## Danio rerio gna11b – Guanine nucleotide-binding protein subunit alpha [Q5RKP9]

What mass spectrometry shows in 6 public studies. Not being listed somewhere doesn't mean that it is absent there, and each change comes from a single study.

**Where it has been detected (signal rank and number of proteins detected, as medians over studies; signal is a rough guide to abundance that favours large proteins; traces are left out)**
- telencephalon  no. 370 of 700 (1 study)
- PAC2 cells  no. 1100 of 6400 (1 study)
- liver  no. 1100 of 5200 (1 study)
- ventricle  no. 1200 of 5000 (1 study)
- atrium  no. 1200 of 5300 (1 study)
- larval trunk  no. 2600 of 5700 (1 study)

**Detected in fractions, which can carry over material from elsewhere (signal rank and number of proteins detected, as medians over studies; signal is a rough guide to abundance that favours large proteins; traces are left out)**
- lens, nucleus  no. 410 of 1500 (1 study)

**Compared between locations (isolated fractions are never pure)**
- lens nucleus vs lens cortex — lens of adult wild-type AB zebrafish — 3.3× higher (n=3)